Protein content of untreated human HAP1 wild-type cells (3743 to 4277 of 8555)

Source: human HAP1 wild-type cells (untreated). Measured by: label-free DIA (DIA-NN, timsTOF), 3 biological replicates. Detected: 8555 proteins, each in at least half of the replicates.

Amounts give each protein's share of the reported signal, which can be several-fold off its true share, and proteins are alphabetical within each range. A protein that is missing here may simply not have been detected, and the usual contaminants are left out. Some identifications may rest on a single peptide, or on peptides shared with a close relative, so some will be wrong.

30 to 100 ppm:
• AP2-associated protein kinase 1 (AAK1)
• Protein AAR2 homolog (AAR2)
• ATP-dependent translocase ABCB1 (ABCB1)
• Lysophosphatidylserine lipase ABHD12 (ABHD12)
• Acyl-CoA dehydrogenase family member 11 (ACAD11)
• Beta-centractin (ACTR1B)
• Zinc finger protein AEBP2 (AEBP2)
• Arf-GAP with GTPase, ANK repeat and PH domain-containing protein 1 (AGAP1)
• Protein argonaute-2 (AGO2)
• CD166 antigen (ALCAM)
• N-acetylglucosamine-6-phosphate deacetylase (AMDHD2)
• Nuclear protein AMMECR1 (AMMECR1)
• Ankyrin repeat and MYND domain-containing protein 2 (ANKMY2)
• Ankyrin repeat domain-containing protein 50 (ANKRD50)
• AP-1 complex subunit sigma-1A (AP1S1)
• Apoptotic protease-activating factor 1 (APAF1)
• Amyloid beta precursor protein binding family B member 1 (APBB1)
• MICOS complex subunit MIC27 (APOOL)
• Arfaptin-2 (ARFIP2)
• Rho GTPase-activating protein 18 (ARHGAP18)
• Rho GTPase-activating protein 5 (ARHGAP5)
• AT-rich interactive domain-containing protein 1B (ARID1B)
• ADP-ribosylation factor-like protein 6-interacting protein 4 (ARL6IP4)
• Tether containing UBX domain for GLUT4 (ASPSCR1)
• Autophagy-related protein 2 homolog B (ATG2B)
• Sodium/potassium-transporting ATPase subunit alpha-3 (ATP1A3)
• V-type proton ATPase 116 kDa subunit a 1 (ATP6V0A1)
• Ataxin-1-like (ATXN1L)
• Methylglutaconyl-CoA hydratase, mitochondrial (AUH)
• Small ribosomal subunit protein mS38 (AURKAIP1)
• Cell death regulator Aven (AVEN)
• BAG family molecular chaperone regulator 5 (BAG5)
• Cholinesterase (BCHE)
• B-cell lymphoma/leukemia 10 (BCL10)
• D-beta-hydroxybutyrate dehydrogenase, mitochondrial (BDH1)
• Golgin-45 (BLZF1)
• Bromodomain-containing protein 8 (BRD8)
• Bromodomain and PHD finger-containing protein 3 (BRPF3)
• BTB/POZ domain-containing protein 2 (BTBD2)
• Mitotic checkpoint serine/threonine-protein kinase BUB1 (BUB1)
• Voltage-dependent calcium channel subunit alpha-2/delta-2 (CACNA2D2)
• Calcium/calmodulin-dependent protein kinase type II subunit gamma (CAMK2G)
• Guided entry of tail-anchored proteins factor CAMLG (CAMLG)
• Cullin-associated NEDD8-dissociated protein 2 (CAND2)
• F-actin-uncapping protein LRRC16A (CARMIL1)
• Chromobox protein homolog 8 (CBX8)
• Coiled-coil domain-containing protein 134 (CCDC134)
• Coiled-coil domain-containing protein 137 (CCDC137)
• Coiled-coil domain-containing protein 22 (CCDC22)
• Coiled-coil domain-containing protein 43 (CCDC43)
• Coiled-coil domain-containing protein 97 (CCDC97)
• Cyclin-D1-binding protein 1 (CCNDBP1)
• Copper chaperone for superoxide dismutase (CCS)
• Vacuolar fusion protein CCZ1 homolog B (CCZ1B/CCZ1)
• Ubiquitin-conjugating enzyme E2 R1 (CDC34)
• Serine/threonine-protein kinase MRCK alpha (CDC42BPA)
• Cadherin-6 (CDH6)
• Cyclin-dependent kinase 11A (CDK11A)
• Cyclin-dependent kinase 12 (CDK12)
• Mitochondrial tRNA methylthiotransferase CDK5RAP1 (CDK5RAP1)
• Cyclin-dependent kinase 8 (CDK8)
• Cyclin-dependent kinase 9 (CDK9)
• CDKN2AIP N-terminal-like protein (CDKN2AIPNL)
• Chromodomain Y-like protein (CDYL)
• CUGBP Elav-like family member 2 (CELF2)
• Cell surface hyaluronidase CEMIP2 (CEMIP2)
• Centromere protein M (CENPM)
• Centrosomal protein of 131 kDa (CEP131)
• Centrosomal protein of 290 kDa (CEP290)
• Centrosomal protein 43 (CEP43)
• Centrosomal protein of 55 kDa (CEP55)
• Ceramide synthase 6 (CERS6)
• Centrin-2 (CETN2)
• Cilia- and flagella-associated protein 74 (CFAP74)
• Cyclic GMP-AMP synthase (CGAS)
• Glutathione-specific gamma-glutamylcyclotransferase 2 (CHAC2)
• Chromodomain-helicase-DNA-binding protein 2 (CHD2)
• Charged multivesicular body protein 3 (CHMP3)
• Carbohydrate sulfotransferase 14 (CHST14)
• Cytoskeleton-associated protein 2 (CKAP2)
• Cyclin-dependent kinases regulatory subunit 1 (CKS1B)
• Cyclin-dependent kinases regulatory subunit 2 (CKS2)
• H(+)/Cl(-) exchange transporter 7 (CLCN7)
• Ceroid-lipofuscinosis neuronal protein 6 (CLN6)
• N-acylneuraminate cytidylyltransferase (CMAS)
• Cytochrome c oxidase assembly factor 3 homolog, mitochondrial (COA3)
• Cordon-bleu protein-like 1 (COBLL1)
• Conserved oligomeric Golgi complex subunit 5 (COG5)
• Conserved oligomeric Golgi complex subunit 6 (COG6)
• Procollagen galactosyltransferase 2 (COLGALT2)
• Ubiquinone biosynthesis monooxygenase COQ6, mitochondrial (COQ6)
• Ubiquinone biosynthesis protein COQ9, mitochondrial (COQ9)
• Protoheme IX farnesyltransferase, mitochondrial (COX10)
• Cytochrome c oxidase subunit 7C, mitochondrial (COX7C)
• Copine-2 (CPNE2)
• Cyclic AMP-responsive element-binding protein 1 (CREB1)
• RNA polymerase II subunit A C-terminal domain phosphatase (CTDP1)
• CTTNBP2 N-terminal-like protein (CTTNBP2NL)
• Cytoplasmic tRNA 2-thiolation protein 2 (CTU2)
• Cullin-7 (CUL7)
• Spliceosome-associated protein CWC15 homolog (CWC15)
• Pre-mRNA-splicing factor CWC25 homolog (CWC25)
• Spliceosome-associated protein CWC27 homolog (CWC27)
• Uncharacterized protein CXorf38 (CXorf38)
• Cytochrome b-245 chaperone 1 (CYBC1)
• Cytoplasmic FMR1-interacting protein 2 (CYFIP2)
• Disabled homolog 2-interacting protein (DAB2IP)
• DDB1- and CUL4-associated factor 5 (DCAF5)
• mRNA-decapping enzyme 1A (DCP1A)
• Protein DDI1 homolog 1 (DDI1)
• DENN domain-containing protein 10 (DENND10)
• Desumoylating isopeptidase 1 (DESI1)
• Dihydroorotate dehydrogenase (quinone), mitochondrial (DHODH)
• DNA (cytosine-5)-methyltransferase 3A (DNMT3A)
• Protein DPCD (DPCD)
• Diphthine methyl ester synthase (DPH5)
• Protein C-mannosyl-transferase DPY19L1 (DPY19L1)
• Dystonin (DST)
• Dual specificity protein phosphatase 12 (DUSP12)
• Dual specificity protein phosphatase 23 (DUSP23)
• Dymeclin (DYM)
• Eukaryotic elongation factor 2 kinase (EEF2K)
• Eukaryotic translation initiation factor 4E type 2 (EIF4E2)
• EARP and GARP complex-interacting protein 1 (EIPR1)
• RNA polymerase II elongation factor ELL (ELL)
• ELMO domain-containing protein 2 (ELMOD2)
• Very long chain fatty acid elongase 5 (ELOVL5)
• ER membrane protein complex subunit 9 (EMC9)
• Echinoderm microtubule-associated protein-like 2 (EML2)
• Echinoderm microtubule-associated protein-like 3 (EML3)
• EGF domain-specific O-linked N-acetylglucosamine transferase (EOGT)
• Erbin (ERBIN)
• General transcription and DNA repair factor IIH helicase/translocase subunit XPB (ERCC3)
• Erlin-1 (ERLIN1)
• Exocyst complex component 1 (EXOC1)
• Exocyst complex component 3 (EXOC3)
• Exocyst complex component 5 (EXOC5)
• Exocyst complex component 6 (EXOC6)
• Nuclease EXOG, mitochondrial (EXOG)
• Fas apoptotic inhibitory molecule 1 (FAIM)
• Serine protease FAM111B (FAM111B)
• Protein FAM114A2 (FAM114A2)
• Protein FAM133B (FAM133B)
• Glycosaminoglycan xylosylkinase (FAM20B)
• Protein FAM234A (FAM234A)
• FAST kinase domain-containing protein 5, mitochondrial (FASTKD5)
• Fibulin-1 (FBLN1)
• F-box/LRR-repeat protein 18 (FBXL18)
• F-box only protein 3 (FBXO3)
• F-box only protein 7 (FBXO7)
• F-box/WD repeat-containing protein 11 (FBXW11)
• F-box/WD repeat-containing protein 9 (FBXW9)
• FH1/FH2 domain-containing protein 1 (FHOD1)
• Acidic fibroblast growth factor intracellular-binding protein (FIBP)
• Mitochondrial fission 1 protein (FIS1)
• FK506-binding protein-like (FKBPL)
• Ketosamine-3-kinase (FN3KRP)
• Formin-binding protein 1 (FNBP1)
• Fibronectin type-III domain-containing protein 3A (FNDC3A)
• Focadhesin (FOCAD)
• Ferritin light chain (FTL)
• UAP56-interacting factor (FYTTD1)
• Lysosomal alpha-glucosidase (GAA)
• Gamma-aminobutyric acid receptor-associated protein (GABARAP)
• Galactose mutarotase (GALM)
• Glycine amidinotransferase, mitochondrial (GATM)
• Grancalcin (GCA)
• Glutamate--cysteine ligase regulatory subunit (GCLM)
• Ganglioside-induced differentiation-associated protein 2 (GDAP2)
• Ribosome-releasing factor 2, mitochondrial (GFM2)
• DNA replication complex GINS protein PSF1 (GINS1)
• Beta-galactosidase-1-like protein 2 (GLB1L2)
• Ganglioside GM2 activator (GM2A)
• Guanine nucleotide-binding protein G(o) subunit alpha (GNAO1)
• Guanine nucleotide-binding protein G(I)/G(S)/G(O) subunit gamma-12 (GNG12)
• Golgin subfamily A member 2 (GOLGA2)
• Golgin subfamily A member 4 (GOLGA4)
• Golgin subfamily A member 7 (GOLGA7)
• G patch domain-containing protein 4 (GPATCH4)
• Glypican-1 (GPC1)
• GPN-loop GTPase 1 (GPN1)
• Protein GPR107 (GPR107)
• G-protein coupled receptor-associated sorting protein 2 (GPRASP2)
• Growth factor receptor-bound protein 10 (GRB10)
• Gelsolin (GSN)
• Glutathione S-transferase Mu 3 (GSTM3)
• Transcription initiation factor IIE subunit beta (GTF2E2)
• 5-taurinomethyluridine-[tRNA] synthase subunit GTPB3, mitochondrial (GTPBP3)
• G2 and S phase-expressed protein 1 (GTSE1)
• GDH/6PGL endoplasmic bifunctional protein (H6PD)
• Probable helicase with zinc finger domain (HELZ)
• Huntingtin-interacting protein 1-related protein (HIP1R)
• Putative HLA class I histocompatibility antigen, alpha chain H (HLA-H)
• High mobility group protein 20A (HMG20A)
• Homeobox protein Hox-B4 (HOXB4)
• Heparanase (HPSE)
• Heparan sulfate 2-O-sulfotransferase 1 (HS2ST1)
• (3R)-3-hydroxyacyl-CoA dehydrogenase (HSD17B8)
• Heat shock 70 kDa protein 13 (HSPA13)
• Immediate early response 3-interacting protein 1 (IER3IP1)
• Interferon-induced protein with tetratricopeptide repeats 5 (IFIT5)
• Immunoglobulin superfamily member 3 (IGSF3)
• Integrator complex subunit 4 (INTS4)
• Integrator complex subunit 5 (INTS5)
• Integrator complex subunit 6 (INTS6)
• Integrator complex subunit 8 (INTS8)
• Interferon regulatory factor 2-binding protein 2 (IRF2BP2)
• Iron-sulfur cluster assembly 2 homolog, mitochondrial (ISCA2)
• Intersectin-1 (ITSN1)
• Protein JTB (JTB)
• Keratinocyte-associated transmembrane protein 2 (KCT2)
• Lysine-specific demethylase 2B (KDM2B)
• Lysine-specific demethylase 3A (KDM3A)
• Lysine-specific demethylase 5C (KDM5C)
• KH homology domain-containing protein 4 (KHDC4)
• Kinesin-like protein KIF14 (KIF14)
• Kinesin-like protein KIF16B (KIF16B)
• DNA/RNA-binding protein KIN17 (KIN)
• Kinesin light chain 4 (KLC4)
• Histone-lysine N-methyltransferase 2D (KMT2D)
• L-2-hydroxyglutarate dehydrogenase, mitochondrial (L2HGDH)
• Serine beta-lactamase-like protein LACTB, mitochondrial (LACTB)
• Protein LBH (LBH)
• LIM domain-binding protein 1 (LDB1)
• Inner nuclear membrane protein Man1 (LEMD3)
• Galectin-related protein (LGALSL)
• Leucine-rich repeat-containing G-protein coupled receptor 4 (LGR4)
• LIM domain-containing protein 1 (LIMD1)
• Protein lin-28 homolog B (LIN28B)
• LON peptidase N-terminal domain and RING finger protein 2 (LONRF2)
• Leucine-rich repeat and calponin homology domain-containing protein 2 (LRCH2)
• Alpha-2-macroglobulin receptor-associated protein (LRPAP1)
• Leucine-rich repeat-containing protein 1 (LRRC1)
• E3 ubiquitin-protein ligase LRSAM1 (LRSAM1)
• Leucine zipper protein 1 (LUZP1)
• Mitotic spindle assembly checkpoint protein MAD2B (MAD2L2)
• Lysosomal alpha-mannosidase (MAN2B1)
• Dual specificity mitogen-activated protein kinase kinase 7 (MAP2K7)
• Mitogen-activated protein kinase kinase kinase 15 (MAP3K15)
• MAP7 domain-containing protein 3 (MAP7D3)
• MAP kinase-activated protein kinase 5 (MAPKAPK5)
• E3 ubiquitin-protein ligase MARCHF5 (MARCHF5)
• Membrane-bound glycerophospholipid O-acyltransferase 2 (MBOAT2)
• Midkine (MDK)
• Mediator of RNA polymerase II transcription subunit 14 (MED14)
• Protein-L-histidine N-pros-methyltransferase (METTL9)
• Mitochondrial fission factor (MFF)
• Calcium uptake protein 1, mitochondrial (MICU1)
• Neprilysin (MME)
• ER membrane protein complex subunit 5 (MMGT1)
• MORC family CW-type zinc finger protein 3 (MORC3)
• DBH-like monooxygenase protein 1 (MOXD1)
• 3-mercaptopyruvate sulfurtransferase (MPST)
• Mpv17-like protein 2 (MPV17L2)
• Large ribosomal subunit protein uL10m (MRPL10)
• Large ribosomal subunit protein bL21m (MRPL21)
• Large ribosomal subunit protein bL27m (MRPL27)
• Large ribosomal subunit protein mL43 (MRPL43)
• Large ribosomal subunit protein mL48 (MRPL48)
• Large ribosomal subunit protein mL55 (MRPL55)
• Methylsterol monooxygenase 1 (MSMO1)
• Transcription termination factor 3, mitochondrial (MTERF3)
• Mevalonate kinase (MVK)
• Unconventional myosin-Ie (MYO1E)
• Unconventional myosin-IXb (MYO9B)
• N-alpha-acetyltransferase 30 (NAA30)
• N-alpha-acetyltransferase 35, NatC auxiliary subunit (NAA35)
• NAD kinase (NADK)
• NBAS subunit of NRZ tethering complex (NBAS)
• Nuclear cap-binding protein subunit 3 (NCBP3)
• Nuclear distribution protein nudE homolog 1 (NDE1)
• NEDD4 family-interacting protein 1 (NDFIP1)
• NADH dehydrogenase [ubiquinone] 1 beta subcomplex subunit 5, mitochondrial (NDUFB5)
• NADH dehydrogenase [ubiquinone] iron-sulfur protein 6, mitochondrial (NDUFS6)
• Serine/threonine-protein kinase Nek7 (NEK7)
• Negative elongation factor B (NELFB)
• Nucleolus and neural progenitor protein (NEPRO)
• Nuclear factor of activated T-cells, cytoplasmic 1 (NFATC1)
• Nuclear factor NF-kappa-B p105 subunit (NFKB1)
• Non-homologous end-joining factor 1 (NHEJ1)
• NF-kappa-B inhibitor-interacting Ras-like protein 2 (NKIRAS2)
• Nucleoside diphosphate kinase 3 (NME3)
• Nucleoside diphosphate kinase homolog 7 (NME7)
• Nucleolar MIF4G domain-containing protein 1 (NOM1)
• NPC intracellular cholesterol transporter 1 (NPC1)
• Probable aminopeptidase NPEPL1 (NPEPL1)
• Histone-lysine N-methyltransferase, H3 lysine-36 specific (NSD1)
• Histone-lysine N-methyltransferase NSD3 (NSD3)
• Kinetochore-associated protein NSL1 homolog (NSL1)
• ADP-ribose glycohydrolase OARD1 (OARD1)
• 2-oxoglutarate dehydrogenase-like, mitochondrial (OGDHL)
• Origin recognition complex subunit 2 (ORC2)
• Origin recognition complex subunit 4 (ORC4)
• Origin recognition complex subunit 6 (ORC6)
• Oxysterol-binding protein-related protein 3 (OSBPL3)
• tRNA N6-adenosine threonylcarbamoyltransferase, mitochondrial (OSGEPL1)
• Deubiquitinase OTUD6B (OTUD6B)
• Endoplasmic reticulum protein SC65 (P3H4)
• PAXIP1-associated glutamate-rich protein 1 (PAGR1)
• Pantothenate kinase 2, mitochondrial (PANK2)
• Partitioning defective 6 homolog beta (PARD6B)
• Poly(ADP-ribose) glycohydrolase (PARG)
• Protein mono-ADP-ribosyltransferase PARP14 (PARP14)
• Beta-parvin (PARVB)
• PCI domain-containing protein 2 (PCID2)
• Programmed cell death protein 7 (PDCD7)
• Retinal rod rhodopsin-sensitive cGMP 3',5'-cyclic phosphodiesterase subunit delta (PDE6D)
• [Pyruvate dehydrogenase (acetyl-transferring)] kinase isozyme 3, mitochondrial (PDK3)
• Sister chromatid cohesion protein PDS5 homolog B (PDS5B)
• Phosphatidylethanolamine N-methyltransferase (PEMT)
• Polyhomeotic-like protein 2 (PHC2)
• Lysine-specific demethylase PHF2 (PHF2)
• PHD finger protein 3 (PHF3)
• PHD and RING finger domain-containing protein 1 (PHRF1)
• Phosphatidylinositol 4-kinase alpha (PI4KA)
• PIH1 domain-containing protein 1 (PIH1D1)
• PIN2/TERF1-interacting telomerase inhibitor 1 (PINX1)
• Phosphatidylserine decarboxylase proenzyme, mitochondrial (PISD)
• E3 ubiquitin-protein ligase Praja-1 (PJA1)
• Membrane-associated tyrosine- and threonine-specific cdc2-inhibitory kinase (PKMYT1)
• 1-phosphatidylinositol 4,5-bisphosphate phosphodiesterase delta-1 (PLCD1)
• Inactive phospholipase C-like protein 2 (PLCL2)
• Pleckstrin homology domain-containing family F member 2 (PLEKHF2)
• Pleckstrin homology domain-containing family G member 3 (PLEKHG3)
• Plexin-A1 (PLXNA1)
• PMS1 protein homolog 1 (PMS1)
• Bifunctional polynucleotide phosphatase/kinase (PNKP)
• Protein O-glucosyltransferase 1 (POGLUT1)
• DNA polymerase epsilon subunit 4 (POLE4)
• DNA polymerase subunit gamma-1 (POLG)
• DNA-directed RNA polymerase II subunit RPB4 (POLR2D)
• DNA-directed RNA polymerase II subunit RPB9 (POLR2I)
• DNA-directed RNA polymerase III subunit RPC5 (POLR3E)
• DNA-directed RNA polymerase III subunit RPC7 (POLR3G)
• Proteasome maturation protein (POMP)
• Phosphopantothenoylcysteine decarboxylase (PPCDC)
• Liprin-alpha-1 (PPFIA1)
• Peptidyl-prolyl cis-trans isomerase C (PPIC)
• RING-type E3 ubiquitin-protein ligase PPIL2 (PPIL2)
• Peptidyl-prolyl cis-trans isomerase-like 3 (PPIL3)
• Phostensin (PPP1R18)
• Serine/threonine-protein phosphatase 6 regulatory subunit 2 (PPP6R2)
• Proline-rich protein PRCC (PRCC)
• Prolyl endopeptidase-like (PREPL)
• Protein arginine N-methyltransferase 7 (PRMT7)
• Proline dehydrogenase 1, mitochondrial (PRODH)
• Proline-rich protein 36 (PRR36)
• Proteasome subunit beta type-9 (PSMB9)
• 26S proteasome non-ATPase regulatory subunit 10 (PSMD10)
• Proline-serine-threonine phosphatase-interacting protein 2 (PSTPIP2)
• Prostaglandin reductase 2 (PTGR2)
• Pumilio homolog 2 (PUM2)
• Poliovirus receptor (PVR)
• Pyrroline-5-carboxylate reductase 3 (PYCR3)
• Uncharacterized protein FLJ45252 (Q6ZSR9)
• Glutaminyl-peptide cyclotransferase-like protein (QPCTL)
• Rab11 family-interacting protein 1 (RAB11FIP1)
• Ras-related protein Rab-12 (RAB12)
• Ras-related protein Rab-33B (RAB33B)
• Rab GTPase-activating protein 1 (RABGAP1)
• DNA repair and recombination protein RAD54B (RAD54B)
• RAF proto-oncogene serine/threonine-protein kinase (RAF1)
• RNA guanine-N7 methyltransferase activating subunit (RAMAC)
• Probable arginine--tRNA ligase, mitochondrial (RARS2)
• Ras GTPase-activating protein 1 (RASA1)
• E3 ubiquitin-protein ligase RBBP6 (RBBP6)
• Probable RNA-binding protein 19 (RBM19)
• RNA-binding protein 27 (RBM27)
• Recombining binding protein suppressor of hairless (RBPJ)
• RNA-binding protein with multiple splicing 2 (RBPMS2)
• RCC1-like G exchanging factor-like protein (RCC1L)
• RCC1 domain-containing protein 1 (RCCD1)
• Receptor expression-enhancing protein 4 (REEP4)
• Proto-oncogene c-Rel (REL)
• N-acylglucosamine 2-epimerase (RENBP)
• RalBP1-associated Eps domain-containing protein 1 (REPS1)
• Reticulophagy regulator 3 (RETREG3)
• All-trans-retinol 13,14-reductase (RETSAT)
• Riboflavin kinase (RFK)
• Antiviral innate immune response receptor RIG-I (RIGI)
• Serine/threonine-protein kinase RIO1 (RIOK1)
• E3 ubiquitin-protein ligase RNF113A (RNF113A)
• E3 ubiquitin-protein ligase RNF213 (RNF213)
• RING-box protein 2 (RNF7)
• Rho-associated protein kinase 1 (ROCK1)
• Tyrosine-protein kinase transmembrane receptor ROR2 (ROR2)
• Retinitis pigmentosa 9 protein (RP9)
• Ribosome production factor 1 (RPF1)
• Ribosomal protein S6 kinase alpha-1 (RPS6KA1)
• Ribosomal protein S6 kinase beta-2 (RPS6KB2)
• Pseudouridylate synthase RPUSD2 (RPUSD2)
• Ribosomal RNA processing protein 36 homolog (RRP36)
• Lysine-specific demethylase 9 (RSBN1)
• Replication termination factor 2 (RTF2)
• NAD(P)H oxidoreductase RTN4IP1, mitochondrial (RTN4IP1)
• Protein S100-A13 (S100A13)
• Histone deacetylase complex subunit SAP30 (SAP30)
• Protein SCAF11 (SCAF11)
• Succinate dehydrogenase cytochrome b560 subunit, mitochondrial (SDHC)
• Succinate dehydrogenase [ubiquinone] cytochrome b small subunit, mitochondrial (SDHD)
• Serine dehydratase-like (SDSL)
• Protein transport protein Sec24D (SEC24D)
• Leukocyte elastase inhibitor (SERPINB1)
• Histone-lysine N-methyltransferase SETD1A (SETD1A)
• Histone-lysine N-methyltransferase SETD7 (SETD7)
• Histone-lysine N-methyltransferase SETDB1 (SETDB1)
• Probable helicase senataxin (SETX)
• SAGA-associated factor 29 (SGF29)
• Endophilin-A3 (SH3GL3)
• Leucine-rich repeat protein SHOC-2 (SHOC2)
• Nucleotide exchange factor SIL1 (SIL1)
• Monocarboxylate transporter 10 (SLC16A10)
• Reduced folate transporter (SLC19A1)
• Mitochondrial carnitine/acylcarnitine carrier protein (SLC25A20)
• Proton-coupled zinc antiporter SLC30A1 (SLC30A1)
• Glucose-6-phosphate exchanger SLC37A4 (SLC37A4)
• Sodium bicarbonate cotransporter 3 (SLC4A7)
• Cationic amino acid transporter 3 (SLC7A3)
• Sodium/hydrogen exchanger 6 (SLC9A6)
• Pre-mRNA-splicing factor SLU7 (SLU7)
• Stromal membrane-associated protein 2 (SMAP2)
• Structural maintenance of chromosomes protein 5 (SMC5)
• Structural maintenance of chromosomes protein 6 (SMC6)
• Serine/threonine-protein kinase SMG1 (SMG1)
• Telomerase-binding protein EST1A (SMG6)
• Nonsense-mediated mRNA decay factor SMG8 (SMG8)
• SNARE-associated protein Snapin (SNAPIN)
• Vacuolar-sorting protein SNF8 (SNF8)
• Sorting nexin-15 (SNX15)
• Sorting nexin-33 (SNX33)
• Sorting nexin-9 (SNX9)
• Son of sevenless homolog 1 (SOS1)
• Kinetochore protein Spc25 (SPC25)
• Msx2-interacting protein (SPEN)
• 28S rRNA (uridine-N(3))-methyltransferase (SPOUT1)
• Signal peptide peptidase-like 2A (SPPL2A)
• Helicase SRCAP (SRCAP)
• Splicing regulatory glutamine/lysine-rich protein 1 (SREK1)
• Signal recognition particle 19 kDa protein (SRP19)
• Serine racemase (SRR)
• StAR-related lipid transfer protein 7, mitochondrial (STARD7)
• Signal transducer and activator of transcription 2 (STAT2)
• Signal transducer and activator of transcription 5B (STAT5B)
• Syntaxin-3 (STX3)
• Syntaxin-binding protein 3 (STXBP3)
• Syntaxin-binding protein 4 (STXBP4)
• Surfeit locus protein 1 (SURF1)
• Surfeit locus protein 2 (SURF2)
• Transcription initiation factor TFIID subunit 4 (TAF4)
• Transcription initiation factor TFIID subunit 6 (TAF6)
• Protein TANC1 (TANC1)
• Protein TANC2 (TANC2)
• Antigen peptide transporter 1 (TAP1)
• TBC1 domain family member 10A (TBC1D10A)
• TBC1 domain family member 17 (TBC1D17)
• TBC1 domain family member 4 (TBC1D4)
• TBC1 domain family member 9 (TBC1D9)
• Transcription factor 20 (TCF20)
• Transcription factor AP-4 (TFAP4)
• tRNA (32-2'-O)-methyltransferase regulator THADA (THADA)
• Probable tRNA(His) guanylyltransferase (THG1L)
• Mitochondrial import inner membrane translocase subunit Tim10 B (TIMM10B)
• Mitochondrial import inner membrane translocase subunit Tim22 (TIMM22)
• Transmembrane emp24 domain-containing protein 1 (TMED1)
• Protein TMED8 (TMED8)
• Transmembrane protein 161A (TMEM161A)
• Transmembrane protein 201 (TMEM201)
• Transmembrane protein 205 (TMEM205)
• Transmembrane protein 230 (TMEM230)
• Transmembrane and ubiquitin-like domain-containing protein 1 (TMUB1)
• Tumor necrosis factor alpha-induced protein 8 (TNFAIP8)
• Target of Myb1 membrane trafficking protein (TOM1)
• Tonsoku-like protein (TONSL)
• DNA topoisomerase 3-alpha (TOP3A)
• E3 ubiquitin-protein ligase Topors (TOPORS)
• Apoptosis-stimulating of p53 protein 2 (TP53BP2)
• TRAF-type zinc finger domain-containing protein 1 (TRAFD1)
• E3 ubiquitin-protein ligase TRIM11 (TRIM11)
• Tripartite motif-containing protein 2 (TRIM2)
• Tripartite motif-containing protein 26 (TRIM26)
• E3 ubiquitin-protein ligase TRIM32 (TRIM32)
• E3 ubiquitin-protein ligase TRIM65 (TRIM65)
• TRIO and F-actin-binding protein (TRIOBP)
• Activating signal cointegrator 1 (TRIP4)
• tRNA (guanine(37)-N(1))-methyltransferase (TRMT5)
• Testis-specific Y-encoded-like protein 1 (TSPYL1)
• 18S rRNA aminocarboxypropyltransferase (TSR3)
• Tetratricopeptide repeat protein 19, mitochondrial (TTC19)
• Tetratricopeptide repeat protein 33 (TTC33)
• Tetratricopeptide repeat protein 38 (TTC38)
• Tetratricopeptide repeat protein 9C (TTC9C)
• Tumor suppressor candidate 2 (TUSC2)
• Twisted gastrulation protein homolog 1 (TWSG1)
• Thioredoxin domain-containing protein 15 (TXNDC15)
• Uveal autoantigen with coiled-coil domains and ankyrin repeats (UACA)
• Ubiquitin-associated domain-containing protein 2 (UBAC2)
• Ubiquitin-conjugating enzyme E2 J1 (UBE2J1)
• Ubiquitin-protein ligase E3C (UBE3C)
• UbiA prenyltransferase domain-containing protein 1 (UBIAD1)
• E3 ubiquitin-protein ligase UBR1 (UBR1)
• UL16-binding protein 3 (ULBP3)
• Protein unc-119 homolog A (UNC119)
• Up-regulator of cell proliferation (URGCP)
• Ubiquitin carboxyl-terminal hydrolase 11 (USP11)
• Ubiquitin carboxyl-terminal hydrolase 22 (USP22)
• Ubiquitin carboxyl-terminal hydrolase 24 (USP24)
• Ubiquitin carboxyl-terminal hydrolase 28 (USP28)
• rRNA-processing protein UTP23 homolog (UTP23)
• Valine--tRNA ligase, mitochondrial (VARS2)
• Vacuolar protein sorting-associated protein 11 homolog (VPS11)
• Vacuolar protein sorting-associated protein 28 homolog (VPS28)
• VPS35 endosomal protein-sorting factor-like (VPS35L)
• Vacuolar protein-sorting-associated protein 36 (VPS36)
• Vam6/Vps39-like protein (VPS39)
• Vacuolar protein sorting-associated protein 53 homolog (VPS53)
• WAS protein family homolog 6 (WASH6P)
• WD repeat-containing protein 37 (WDR37)
• tRNA (guanine-N(7)-)-methyltransferase non-catalytic subunit WDR4 (WDR4)
• WD repeat domain phosphoinositide-interacting protein 3 (WDR45B)
• Integrator complex assembly factor WDR73 (WDR73)
• Wolframin (WFS1)
• Serine/threonine-protein kinase WNK2 (WNK2)
• DNA repair protein complementing XP-C cells (XPC)
• Xyloside xylosyltransferase 1 (XXYLT1)
• YEATS domain-containing protein 2 (YEATS2)
• Zinc finger protein-like 1 (ZFPL1)
• Abscission/NoCut checkpoint regulator (ZFYVE19)
• Zinc finger MIZ domain-containing protein 2 (ZMIZ2)
• MYND-type zinc finger-containing chromatin reader ZMYND8 (ZMYND8)
• Zinc finger protein 185 (ZNF185)
• Zinc finger protein 292 (ZNF292)
• Zinc finger protein 579 (ZNF579)
• Zinc finger protein 618 (ZNF618)
• Zinc finger protein 813 (ZNF813)
• Protein zwilch homolog (ZWILCH)